# pont – RuvB-like helicase 1 in Aedes aegypti

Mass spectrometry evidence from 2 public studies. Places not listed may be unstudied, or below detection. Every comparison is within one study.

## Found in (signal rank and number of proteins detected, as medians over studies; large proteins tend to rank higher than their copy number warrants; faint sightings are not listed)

• testis (Aedes aegypti with Wolbachia pipientis): no. 460 of 2400 (1 study)
• midgut: no. 1300 of 2900 (1 study)

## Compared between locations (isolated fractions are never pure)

• early embryo vs testis, in Aedes aegypti: 16x lower (n=3)